**Cavia porcellus RPS9 – S4 RNA-binding domain-containing protein [H0W169]**

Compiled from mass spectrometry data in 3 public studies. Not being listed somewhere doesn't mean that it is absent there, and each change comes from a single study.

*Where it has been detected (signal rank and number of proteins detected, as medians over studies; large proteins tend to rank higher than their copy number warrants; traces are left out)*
- retina — #740 of 6600 (1 study)
- choroid — #950 of 6700 (1 study)
- sclera — #1100 of 6100 (1 study)
- cochlea — #810 of 1300 (1 study)

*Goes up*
- aortic constriction plus isoproterenol heart failure vs sham control, in left ventricle free wall of guinea pig hearts: 1.3× (n=4)